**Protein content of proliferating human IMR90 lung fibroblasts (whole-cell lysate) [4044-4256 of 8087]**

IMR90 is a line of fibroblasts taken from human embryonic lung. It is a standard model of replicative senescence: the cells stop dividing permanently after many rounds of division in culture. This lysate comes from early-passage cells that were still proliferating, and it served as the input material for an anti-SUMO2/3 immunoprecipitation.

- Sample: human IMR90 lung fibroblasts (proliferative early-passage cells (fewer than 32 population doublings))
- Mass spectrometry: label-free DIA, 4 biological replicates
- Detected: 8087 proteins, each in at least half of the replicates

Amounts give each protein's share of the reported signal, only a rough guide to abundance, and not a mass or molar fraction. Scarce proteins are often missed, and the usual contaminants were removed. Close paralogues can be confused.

UBR7: 15 ppm; TMOD2: 15 ppm; XRCC4: 15 ppm; RBM4: 15 ppm; MAP3K7: 15 ppm; PIK3R4: 15 ppm; TPX2: 15 ppm; TOM1: 15 ppm; SHCBP1: 15 ppm; PHF12: 15 ppm; RAD18: 15 ppm; CD68: 15 ppm; MTMR6: 15 ppm; TMEM63B: 15 ppm.
TSC22D2: 15 ppm; CAMK2G: 15 ppm; ANKZF1: 15 ppm; CROCC: 15 ppm; MKI67: 15 ppm; IGFBP7: 15 ppm; ZC3H14: 15 ppm; MTMR2: 15 ppm; ARAP3: 15 ppm; KIF2C: 15 ppm; ARHGAP5: 15 ppm; TRAFD1: 15 ppm; ZFP36L1: 15 ppm; FAM83G: 15 ppm.
MPP1: 15 ppm; KDM3B: 15 ppm; FOSL1: 15 ppm; TKFC: 15 ppm; COL18A1: 15 ppm; ATP9A: 15 ppm; APAF1: 15 ppm; PDPK1: 15 ppm; DPH5: 15 ppm; B3GAT3: 15 ppm; PEX19: 15 ppm; PSTPIP2: 15 ppm; WDR4: 15 ppm; CPSF2: 15 ppm.
CHPF2: 15 ppm; DNTTIP2: 15 ppm; HOOK2: 15 ppm; SYNC: 15 ppm; OPA3: 15 ppm; PDCD2L: 15 ppm; CPPED1: 15 ppm; CEP43: 15 ppm; SETD7: 15 ppm; ATAD3B: 15 ppm; PIGK: 15 ppm; GTPBP10: 15 ppm; UTP11: 15 ppm; SLC33A1: 15 ppm.
METTL13: 15 ppm; DPCD: 15 ppm; MTX2: 15 ppm; TRAPPC1: 15 ppm; METTL14: 14 ppm; COMMD9: 14 ppm; SELENOH: 14 ppm; SERF2: 14 ppm; EOGT: 14 ppm; PCCA: 14 ppm; ARPIN: 14 ppm; RPAP1: 14 ppm; SAMD9: 14 ppm; C2orf69: 14 ppm.
FAM118B: 14 ppm; CHAMP1: 14 ppm; TSPYL2: 14 ppm; CWF19L1: 14 ppm; WDR81: 14 ppm; NARS2: 14 ppm; RNASEH2B: 14 ppm; PIEZO1: 14 ppm; PLCB4: 14 ppm; SFT2D2: 14 ppm; LACTB2: 14 ppm; WDR13: 14 ppm; SMYD3: 14 ppm; WIPI2: 14 ppm.
TMEM192: 14 ppm; TMEM41B: 14 ppm; GTF3C3: 14 ppm; GJC1: 14 ppm; UQCC1: 14 ppm; CCDC88A: 14 ppm; AKT3: 14 ppm; TRIM3: 14 ppm; TIMP3: 14 ppm; ITPRID2: 14 ppm; TRAPPC8: 14 ppm; ARL5B: 14 ppm; CFDP1: 14 ppm; MFSD10: 14 ppm.
PCYOX1L: 14 ppm; FKBP5: 14 ppm; CNPY4: 14 ppm; PIP4P2: 14 ppm; PDP1: 14 ppm; BTAF1: 14 ppm; CHRAC1: 14 ppm; CLPB: 14 ppm; URM1: 14 ppm; UTP3: 14 ppm; DIMT1: 14 ppm; VPS50: 14 ppm; MTMR1: 14 ppm; LYAR: 14 ppm.
PPP2R3A: 14 ppm; STX6: 14 ppm; DCUN1D5: 14 ppm; BCAR3: 14 ppm; ZC3H4: 14 ppm; MVK: 14 ppm; IFRD1: 14 ppm; SHPK: 14 ppm; SLC38A5: 14 ppm; ENTPD5: 14 ppm; PDCD4: 14 ppm; INTS1: 14 ppm; ALG10B: 14 ppm; SLC43A3: 14 ppm.
VPS52: 14 ppm; CNOT2: 14 ppm; TCF20: 14 ppm; APPL1: 14 ppm; DNAJA3: 14 ppm; RCOR3: 14 ppm; SLC7A11: 14 ppm; KRI1: 14 ppm; MED23: 14 ppm; MRPL57: 14 ppm; MRPS31: 14 ppm; BCL10: 14 ppm; DCAF1: 14 ppm; INPP1: 14 ppm.
MSH3: 14 ppm; RHOB: 14 ppm; UBL3: 14 ppm; MAK16: 14 ppm; ARPP19: 14 ppm; MSRA: 14 ppm; SCPEP1: 14 ppm; PHIP: 14 ppm; LDLRAP1: 14 ppm; QTRT1: 14 ppm; SLC27A4: 14 ppm; SEL1L: 14 ppm; RPIA: 14 ppm; EPS8L2: 14 ppm.
DENND3: 14 ppm; PQBP1: 14 ppm; UBE2G2: 14 ppm; MRPL42: 14 ppm; GLUL: 14 ppm; C3orf38: 14 ppm; STAT5B: 13 ppm; BCL7C: 13 ppm; INA: 13 ppm; SCARB1: 13 ppm; MRPL40: 13 ppm; STK4: 13 ppm; FST: 13 ppm; MRPL49: 13 ppm.
TOR1B: 13 ppm; GTPBP8: 13 ppm; SYNM: 13 ppm; ABLIM3: 13 ppm; LAMTOR5: 13 ppm; SNRNP27: 13 ppm; MAN1B1: 13 ppm; FABP3: 13 ppm; PRC1: 13 ppm; LRRC8C: 13 ppm; APIP: 13 ppm; UBE2L6: 13 ppm; BABAM1: 13 ppm; TANC1: 13 ppm.
HEXIM1: 13 ppm; MAPK9: 13 ppm; LRRC57: 13 ppm; PNPLA6: 13 ppm; PCCB: 13 ppm; PLEKHF2: 13 ppm; TRIM26: 13 ppm; CPT2: 13 ppm; IRS2: 13 ppm; SLC52A2: 13 ppm; MMGT1: 13 ppm; MECR: 13 ppm; INTS11: 13 ppm; PPT1: 13 ppm.
ELP6: 13 ppm; POLA1: 13 ppm; CLPTM1L: 13 ppm; PHKB: 13 ppm; C17orf75: 13 ppm; ZC3HAV1L: 13 ppm; UXS1: 13 ppm; UBE2C: 13 ppm; CAMSAP2: 13 ppm; FYTTD1: 13 ppm; HGSNAT: 13 ppm; RIOX2: 13 ppm; RARS2: 13 ppm; AURKB: 13 ppm.
MED20: 13 ppm; NME7: 13 ppm; RBM5: 13 ppm.